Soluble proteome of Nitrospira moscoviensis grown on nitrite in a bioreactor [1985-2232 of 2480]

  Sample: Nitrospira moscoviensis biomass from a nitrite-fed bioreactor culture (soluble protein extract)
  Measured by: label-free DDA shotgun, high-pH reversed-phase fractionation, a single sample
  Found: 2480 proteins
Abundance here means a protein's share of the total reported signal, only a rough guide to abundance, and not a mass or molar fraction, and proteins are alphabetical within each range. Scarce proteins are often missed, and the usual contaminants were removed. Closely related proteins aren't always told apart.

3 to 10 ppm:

| symbol | accession | name |
| --- | --- | --- |
| aglA | A0A0K2GHC2 | Putative alpha-glucosidase |
| argF | A0A0K2G776 | Ornithine carbamoyltransferase |
| atoB | A0A0K2G6M4 | Acetyl-CoA acetyltransferase |
| btuC | A0A0K2GBC7 | Vitamin B12 import system permease protein BtuC |
| cusA | A0A0K2GEE0 | Copper/silver efflux system membrane component |
| dbh | A0A0K2GIQ3 | DNA polymerase IV |
| focA | A0A0K2GGZ4 | Formate transporter |
| folP | A0A0K2GB58 | Dihydropteroate synthase |
| glgC3 | A0A0K2GHD2 | Glucose-1-phosphate adenylyltransferase |
| hlyB | A0A0K2GAF6 | Type I secretion system ATPase HlyB |
| hrpB | A0A0K2GCM0 | ATP-dependent RNA helicase HrpB |
| hypD | A0A088N9K3 | Hydrogenase expression/formation protein HypD |
| kamA | A0A0K2GHN2 | L-lysine 2 3-aminomutase |
| kdsC | A0A0K2GFY2 | 3-deoxy-D-manno-octulosonate 8-phosphate phosphatase KdsC |
| lexA | A0A0K2GBJ9 | LexA repressor |
| lgt | A0A0K2GDI3 | Prolipoprotein diacylglyceryl transferase |
| lspA | A0A0K2G8T8 | Lipoprotein signal peptidase |
| miaA | A0A0K2GGJ2 | tRNA dimethylallyltransferase |
| mmgB | A0A0K2G6D3 | Putative 3-hydroxybutyryl-CoA dehydrogenase |
| mrdB | A0A0K2G9N1 | Peptidoglycan glycosyltransferase RodA |
| mutY | A0A0K2GCP6 | A/G-specific adenine glycosylase |
| mviN | A0A0K2GJ81 | Probable lipid II flippase MurJ |
| NITMOv2_0012 | A0A0K2G672 | Putative thiol oxidoreductase DsbA family FrnE subfamily |
| NITMOv2_0014 | A0A0K2G6A3 | Putative Glyoxalase |
| NITMOv2_0030 | A0A0K2G6K1 | Folate/biopterin family MFS transporter |
| NITMOv2_0061 | A0A0K2G6D8 | Putative Orotate phosphoribosyltransferase (Modular protein) |
| NITMOv2_0066 | A0A0K2G6E3 | HTH cro/C1-type domain-containing protein |
| NITMOv2_0074 | A0A0K2G6C3 | Uncharacterized protein |
| NITMOv2_0079 | A0A0K2G6C7 | ABC-type transport auxiliary lipoprotein component domain-containing protein |
| NITMOv2_0106 | A0A0K2GKB0 | Putative Regulatory protein Crp |
| NITMOv2_0112 | A0A0K2G7H2 | Uncharacterized protein |
| NITMOv2_0116 | A0A0K2G6F8 | Putative Tn7-like transposition protein D |
| NITMOv2_0135 | A0A0K2G6L8 | Small metal-binding protein |
| NITMOv2_0191 | A0A0K2G6N1 | PilZ domain-containing protein |
| NITMOv2_0218 | A0A0K2G7R4 | Class I SAM-dependent methyltransferase |
| NITMOv2_0245 | A0A0K2G740 | Lipoprotein |
| NITMOv2_0276 | A0A0K2G707 | Uncharacterized protein |
| NITMOv2_0301 | A0A0K2G794 | Putative transcriptional regulator ycf27 |
| NITMOv2_0370 | A0A0K2G750 | Uncharacterized protein |
| NITMOv2_0411 | A0A0K2G8C0 | Type-5 uracil-DNA glycosylase |
| NITMOv2_0427 | A0A0K2G7D0 | Transmembrane protein |
| NITMOv2_0434 | A0A0K2G7F9 | Uncharacterized protein |
| NITMOv2_0445 | A0A0K2G7C7 | Putative tetR-family transcriptional regulator |
| NITMOv2_0461 | A0A0K2G8H5 | Histidine kinase |
| NITMOv2_0463 | A0A0K2G7S5 | Pyridoxamine 5'-phosphate oxidase putative domain-containing protein |
| NITMOv2_0466 | A0A0K2G8J8 | Putative Peptidase S16 lon-like |
| NITMOv2_0471 | A0A0K2G8K2 | Transcriptional regulator MarR family |
| NITMOv2_0491 | A0A0K2G8L8 | Putative Outer membrane lipoprotein carrier protein LolA |
| NITMOv2_0566 | A0A0K2G8T2 | Putative TonB-dependent receptor |
| NITMOv2_0583 | A0A0K2G839 | Uncharacterized protein |
| NITMOv2_0587 | A0A0K2G7U0 | DUF1499 domain-containing protein |
| NITMOv2_0596 | A0A0K2G8V6 | Putative Transcriptional regulator acrR |
| NITMOv2_0599 | A0A0K2G7X9 | Uncharacterized protein |
| NITMOv2_0687 | A0A0K2G840 | Uncharacterized protein |
| NITMOv2_0730 | A0A0K2G867 | Carboxypeptidase regulatory-like domain-containing protein |
| NITMOv2_0755 | A0A0K2G891 | Plasmid maintenance system antidote protein XRE family |
| NITMOv2_0757 | A0A0K2G8A7 | Uncharacterized protein |
| NITMOv2_0791 | A0A0K2G8C5 | GCN5-related N-acetyltransferase |
| NITMOv2_0796 | A0A0K2G8D0 | SHOCT domain-containing protein |
| NITMOv2_0797 | A0A0K2G9F1 | HD domain-containing protein |
| NITMOv2_0807 | A0A0K2G9G1 | Putative Hydrolase alpha/beta fold family |
| NITMOv2_0915 | A0A0K2G903 | ABC transporter periplasmic binding component putative Fe3+ transport system |
| NITMOv2_0933 | A0A0K2G9U7 | Uncharacterized protein |
| NITMOv2_0996 | A0A0K2G902 | Mannosylglycerate hydrolase MGH1-like glycoside hydrolase domain-containing protein |
| NITMOv2_1000 | A0A0K2GA32 | Pressure-regulated protein |
| NITMOv2_1017 | A0A0K2G9C1 | DUF5666 domain-containing protein |
| NITMOv2_1022 | A0A0K2G9C5 | Putative Glycosyl hydrolase family 13 |
| NITMOv2_1031 | A0A0K2GA58 | Putative long-chain fatty acid outer membrane transporter |
| NITMOv2_1065 | A0A0K2G954 | DUF3592 domain-containing protein |
| NITMOv2_1066 | A0A0K2GA87 | Uncharacterized protein |
| NITMOv2_1067 | A0A0K2G969 | Uncharacterized protein |
| NITMOv2_1140 | A0A0K2G9C2 | Acylphosphatase |
| NITMOv2_1167 | A0A0K2G9H0 | Uncharacterized protein |
| NITMOv2_1235 | A0A0K2G9N4 | LPS export ABC transporter periplasmic protein LptC |
| NITMOv2_1244 | A0A0K2GAP1 | Putative Type IV pilus biogenesis protein PilO |
| NITMOv2_1317 | A0A0K2G9X7 | Putative Thiol:disulfide interchange protein DsbE |
| NITMOv2_1352 | A0A0K2GA06 | Peptidoglycan-binding lipoprotein OmpA family (Modular protein) |
| NITMOv2_1374 | A0A0K2G9Z9 | CMP/dCMP-type deaminase domain-containing protein |
| NITMOv2_1378 | A0A0K2GA31 | Toxin-antitoxin system toxin component RelE family |
| NITMOv2_1448 | A0A0K2GAA4 | PAS domain S-box protein |
| NITMOv2_1450 | A0A0K2GBB4 | SnoaL-like domain-containing protein |
| NITMOv2_1475 | A0A0K2GBF3 | Putative Outer membrane protein TolC |
| NITMOv2_1478 | A0A0K2GAE5 | DNA-binding response regulator CheY like |
| NITMOv2_1492 | A0A0K2GAF3 | J domain-containing protein |
| NITMOv2_1501 | A0A0K2GBH4 | KilA-N DNA-binding domain protein |
| NITMOv2_1519 | A0A0K2GAI3 | Putative acetyltransferase |
| NITMOv2_1525 | A0A0K2GAI8 | Putative Transcriptional regulator ModE |
| NITMOv2_1610 | A0A0K2GAZ4 | Aminotransferase |
| NITMOv2_1642 | A0A088N9J8 | Uncharacterized protein |
| NITMOv2_1644 | A0A088NA15 | Uncharacterized protein |
| NITMOv2_1687 | A0A0K2GBX0 | Radical SAM core domain-containing protein |
| NITMOv2_1710 | A0A0K2GB06 | Peptidyl-prolyl cis-trans isomerase |
| NITMOv2_1712 | A0A0K2GBZ4 | PilZ domain-containing protein |
| NITMOv2_1730 | A0A0K2GB27 | HEPN domain-containing protein |
| NITMOv2_1731 | A0A0K2GB05 | Uncharacterized protein |
| NITMOv2_1769 | A0A0K2GBE1 | Putative Sulfurtransferase TusA (Modular protein) |
| NITMOv2_1770 | A0A0K2GB64 | Putative Methyltransferase |
| NITMOv2_1821 | A0A0K2GB97 | Helix-hairpin-helix DNA-binding motif class 1 domain-containing protein |
| NITMOv2_1887 | A0A0K2GCI1 | Type I restriction modification DNA specificity domain-containing protein |
| NITMOv2_1890 | A0A0K2GBI1 | Uncharacterized protein |
| NITMOv2_1891 | A0A0K2GBG3 | DNA polymerase beta-like region |
| NITMOv2_1929 | A0A0K2GBM1 | Putative chemiosmotic efflux system B protein C |
| NITMOv2_1938 | A0A0K2GCN5 | Putative Micrococcal nuclease-like nuclease |
| NITMOv2_1939 | A0A0K2GBN1 | DNA polymerase beta domain protein region |
| NITMOv2_1944 | A0A0K2GBN6 | Putative HTH-type transcriptional regulator YtfH |
| NITMOv2_1960 | A0A0K2GCQ6 | Lipoprotein |
| NITMOv2_1970 | A0A0K2GCR8 | Bacteriophage T5 Orf172 DNA-binding domain-containing protein |
| NITMOv2_1992 | A0A0K2GC37 | Transcriptional regulator MarR family |
| NITMOv2_2021 | A0A0K2GBW8 | Uncharacterized protein |
| NITMOv2_2023 | A0A0K2GBW9 | Uroporphyrin-III C-methyltransferase |
| NITMOv2_2034 | A0A0K2GBX2 | Putative Acetyltransferase GNAT family |
| NITMOv2_2038 | A0A0K2GBY3 | Putative Na+/H+ antiporter |
| NITMOv2_2121 | A0A0K2GC63 | CBS domain-containing protein |
| NITMOv2_2212 | A0A0K2GCF3 | Lipoprotein |
| NITMOv2_2242 | A0A0K2GCI4 | Uncharacterized protein |
| NITMOv2_2255 | A0A0K2GCI3 | Putative transcriptional regulator MarR family |
| NITMOv2_2391 | A0A0K2GCW7 | TPM domain-containing protein |
| NITMOv2_2433 | A0A0K2GD10 | Citrate transporter-like domain-containing protein |
| NITMOv2_2442 | A0A0K2GD22 | Nitroreductase domain-containing protein |
| NITMOv2_2448 | A0A0K2GD26 | Uncharacterized protein |
| NITMOv2_2451 | A0A0K2GDB8 | PqqD family protein |
| NITMOv2_2455 | A0A0K2GD44 | HPr kinase |
| NITMOv2_2479 | A0A0K2GE69 | Photosynthesis system II assembly factor Ycf48/Hcf136-like domain-containing protein |
| NITMOv2_2500 | A0A0K2GD98 | Nitrogen regulatory protein P-II |
| NITMOv2_2515 | A0A0K2GDB2 | Uncharacterized protein |
| NITMOv2_2517 | A0A0K2GDA5 | Uncharacterized protein |
| NITMOv2_2523 | A0A0K2GDB4 | Putative Multi-sensor hybrid histidine kinase |
| NITMOv2_2526 | A0A0K2GDL8 | Uncharacterized protein |
| NITMOv2_2533 | A0A0K2GDC3 | Outer membrane protein |
| NITMOv2_2663 | A0A0K2GDP3 | Glycosyltransferase RgtA/B/C/D-like domain-containing protein |
| NITMOv2_2678 | A0A0K2GDQ6 | Putative Response regulator receiver sensor signal transduction histidine kinase |
| NITMOv2_2691 | A0A0K2GER0 | Type II toxin-antitoxin system PemK/MazF family toxin |
| NITMOv2_2694 | A0A0K2GDS0 | Response regulatory domain-containing protein |
| NITMOv2_2706 | A0A0K2GES5 | Putative Histidine kinase |
| NITMOv2_2863 | A0A0K2GEI6 | Plastocyanin-like domain-containing protein |
| NITMOv2_2889 | A0A0K2GEA5 | DUF928 domain-containing protein |
| NITMOv2_2897 | A0A0K2GEC4 | Lipoprotein |
| NITMOv2_2938 | A0A0K2GEG3 | Uncharacterized protein |
| NITMOv2_2940 | A0A0K2GEF6 | Putative UBA/THIF-type NAD/FAD binding protein |
| NITMOv2_2945 | A0A0K2GEG1 | Exonuclease domain-containing protein |
| NITMOv2_2988 | A0A0K2GEL5 | Cytochrome bd oxidase subunit I |
| NITMOv2_3000 | A0A0K2GEN5 | Lipoprotein |
| NITMOv2_3004 | A0A0K2GEZ8 | UPF0753 protein NITMOv2_3004 |
| NITMOv2_3016 | A0A0K2GFQ6 | DUF3501 family protein |
| NITMOv2_3035 | A0A0K2GER1 | RNA polymerase sigma factor |
| NITMOv2_3042 | A0A0K2GFS5 | Nucleotidyltransferase |
| NITMOv2_3135 | A0A0K2GFB0 | MarR family transcriptional regulator |
| NITMOv2_3137 | A0A0K2GF06 | Uncharacterized protein |
| NITMOv2_3157 | A0A0K2GF27 | Tyr recombinase domain-containing protein |
| NITMOv2_3206 | A0A0K2GF68 | Uncharacterized protein |
| NITMOv2_3234 | A0A0K2GFK1 | Putative Sensor histidine kinase |
| NITMOv2_3245 | A0A0K2GFA4 | PilZ domain-containing protein |
| NITMOv2_3248 | A0A0K2GFA8 | Archease domain-containing protein |
| NITMOv2_3262 | A0A0K2GGA3 | Response regulator receiver domain |
| NITMOv2_3264 | A0A0K2GFM9 | Two-component response regulator |
| NITMOv2_3275 | A0A0K2GFD5 | Uncharacterized protein |
| NITMOv2_3329 | A0A0K2GGG9 | Uncharacterized protein |
| NITMOv2_3334 | A0A0K2GGH5 | HicB-like antitoxin of toxin-antitoxin system domain-containing protein |
| NITMOv2_3344 | A0A0K2GGI5 | Zorya protein ZorC EH domain-containing protein |
| NITMOv2_3346 | A0A0K2GFK3 | OmpA/MotB domain protein |
| NITMOv2_3363 | A0A0K2GFL8 | GspL cytoplasmic actin-ATPase-like domain-containing protein |
| NITMOv2_3376 | A0A0K2GFN0 | Putative SAM-dependent methyltransferase |
| NITMOv2_3380 | A0A0K2GGM5 | Putative Methyltransferase type 11 |
| NITMOv2_3381 | A0A0K2GFN4 | Putative Wzy family polymerase exosortase system type 1 associated |
| NITMOv2_3397 | A0A0K2GG08 | Asparagine synthetase |
| NITMOv2_3405 | A0A0K2GGQ2 | Putative Polysaccharide pyruvyl transferase |
| NITMOv2_3420 | A0A0K2GGR7 | Lipoprotein |
| NITMOv2_3464 | A0A0K2GFY4 | Putative N-acetylmuramoyl-L-alanine amidase AmiB |
| NITMOv2_3531 | A0A0K2GG50 | DUF374 domain-containing protein |
| NITMOv2_3548 | A0A0K2GG63 | M23ase beta-sheet core domain-containing protein |
| NITMOv2_3573 | A0A0K2GG87 | 3-keto-disaccharide hydrolase domain-containing protein |
| NITMOv2_3588 | A0A0K2GGA2 | Helix-turn-helix type 11 domain protein |
| NITMOv2_3598 | A0A0K2GGB1 | Putative pentaheme cytochrome c |
| NITMOv2_3607 | A0A0K2GGN8 | DUF192 domain-containing protein |
| NITMOv2_3651 | A0A0K2GGF5 | Uncharacterized protein |
| NITMOv2_3665 | A0A0K2GHG4 | HEXXH motif domain-containing protein |
| NITMOv2_3760 | A0A0K2GGT5 | Putative PP-loop ATPase YdaO type |
| NITMOv2_3772 | A0A0K2GGS0 | Pilin (Modular protein) |
| NITMOv2_3817 | A0A0K2GHU9 | Uncharacterized protein |
| NITMOv2_3847 | A0A0K2GH19 | Putative Arsenite S-adenosylmethyltransferase |
| NITMOv2_3849 | A0A0K2GGZ7 | Uncharacterized protein |
| NITMOv2_3851 | A0A0K2GH03 | Transcriptional regulator |
| NITMOv2_3871 | A0A0K2GH16 | Uncharacterized protein |
| NITMOv2_3900 | A0A0K2GI41 | Putative Response regulator/sensory box histidine kinase |
| NITMOv2_3927 | A0A0K2GI69 | Putative NAD(P)H dehydrogenase (Quinone) |
| NITMOv2_3939 | A0A0K2GHI2 | BrnT family toxin |
| NITMOv2_3943 | A0A0K2GH87 | Putative Cytochrome c |
| NITMOv2_3956 | A0A0K2GHA5 | OsmC family protein |
| NITMOv2_3963 | A0A0K2GIA5 | Putative Cytochrome c55x |
| NITMOv2_3973 | A0A0K2GIB5 | Response regulatory domain-containing protein |
| NITMOv2_3989 | A0A0K2GHD5 | Sensory sigma-54 dependent transcriptional regulator |
| NITMOv2_4009 | A0A0K2GHF6 | Type II toxin-antitoxin system VapB family antitoxin |
| NITMOv2_4035 | A0A0K2GHV0 | Sigma54 dependent transcriptional regulator |
| NITMOv2_4040 | A0A0K2GHV4 | Uncharacterized protein |
| NITMOv2_4046 | A0A0K2GHK7 | Uncharacterized protein |
| NITMOv2_4083 | A0A0K2GHR3 | Glycosyl transferase family 2 |
| NITMOv2_4107 | A0A0K2GI11 | Uncharacterized protein |
| NITMOv2_4162 | A0A0K2GIV0 | M23ase beta-sheet core domain-containing protein |
| NITMOv2_4182 | A0A0K2GIW8 | Putative ATP synthase F0 subunit I |
| NITMOv2_4237 | A0A0K2GI55 | Alkyl hydroperoxide reductase AhpD |
| NITMOv2_4309 | A0A0K2GIB2 | Uncharacterized protein |
| NITMOv2_4335 | A0A0K2GIE9 | Uncharacterized protein |
| NITMOv2_4356 | A0A0K2GJB9 | Type II toxin-antitoxin system HigB family toxin |
| NITMOv2_4498 | A0A0K2GJS3 | HEAT repeat domain-containing protein |
| NITMOv2_4516 | A0A0K2GIX2 | Putative Formimidoyltransferase-cyclodeaminase |
| NITMOv2_4559 | A0A0K2GJ10 | Phosphoesterase |
| NITMOv2_4596 | A0A0K2GJ45 | Porin |
| NITMOv2_4597 | A0A0K2GJE1 | Lcl C-terminal domain-containing protein |
| NITMOv2_4605 | A0A0K2GK46 | Coenzyme Q-binding protein COQ10 START domain-containing protein |
| NITMOv2_4608 | A0A0K2GJ64 | Putative Guanyl-specific ribonuclease Sa3 |
| NITMOv2_4645 | A0A0K2GJ98 | Putative Oxidoreductase with FAD/NAD(P)-binding domain |
| NITMOv2_4796 | A0A0K2GJY1 | MotA/TolQ/ExbB proton channel |
| NITMOv2_4803 | A0A0K2GJQ5 | Mechanosensitive ion channel family protein |
| NITMOv2_4814 | A0A0K2GKM4 | MEKHLA domain-containing protein |
| NITMOv2_4829 | A0A0K2GKP8 | Uncharacterized protein |
| NITMOv2_4840 | A0A0K2GJS6 | Putative dTDP-4-dehydrorhamnose reductase |
| nuoH | A0A0K2G7P7 | NADH-quinone oxidoreductase subunit H |
| pabB | A0A0K2GHW7 | Para-aminobenzoate synthase component 1 |
| panC | A0A0K2G7K0 | Pantothenate synthetase |
| pqqC | A0A0K2G8M0 | Pyrroloquinoline-quinone synthase |
| prmA | A0A0K2G996 | Ribosomal protein L11 methyltransferase |
| qcrB | A0A0K2GHJ9 | Quinol-cytochrome c reductase fused cytochrome b/c subunit |
| queG | A0A0K2G919 | Epoxyqueuosine reductase |
| recO | A0A0K2GFT7 | DNA repair protein RecO |
| recQ | A0A0K2GIU9 | ATP-dependent DNA helicase RecQ |
| rlmN | A0A0K2GHY1 | Probable dual-specificity RNA methyltransferase RlmN |
| rpmI | A0A0K2G751 | 50S ribosomal protein L35 |
| rsmG | A0A0K2G6Z8 | Ribosomal RNA small subunit methyltransferase G |
| smpB | A0A0K2G668 | SsrA-binding protein |
| smtA | A0A0K2GG42 | SAM-dependent methyltransferase |
| sphX | A0A0K2GJR8 | Protein SphX |
| tatC | A0A0K2GGI3 | Sec-independent protein translocase protein TatC |
| tiaE | A0A0K2GCF5 | 2-oxo-carboxylic acid reductase (Glyoxalate reductase) (2-ketoaldonate reductase) |
| treZ | A0A0K2GH32 | Malto-oligosyltrehalose trehalohydrolase |
| ubiE | A0A0K2G7J7 | Demethylmenaquinone methyltransferase |
| uppP | A0A0K2G9W9 | Undecaprenyl-diphosphatase |
| uvrC | A0A0K2G7N2 | UvrABC system protein C |
| vapC | A0A0K2GIA7 | Ribonuclease VapC |
| wrbA | A0A0K2GHB0 | NAD(P)H:quinone oxidoreductase WrbA |
| xerC | A0A0K2G7R0 | Tyrosine recombinase XerC |
| yacG | A0A0K2GI93 | DNA gyrase inhibitor YacG |
| ybgJ | A0A0K2GCN7 | Putative hydrolase subunit |
| yibK | A0A0K2GBG5 | Putative tRNA (cytidine(34)-2'-O)-methyltransferase |
| ykoU | A0A0K2GDN5 | DNA ligase D |
| yliI | A0A0K2G8A6 | Soluble aldose sugar dehydrogenase YliI |
| ymfC | A0A0K2GA05 | Pseudouridine synthase |
| ymxG | A0A0K2GIT6 | Putative zinc protease YmxG |
| yuiH | A0A0K2G938 | Putative oxidoreductase YuiH |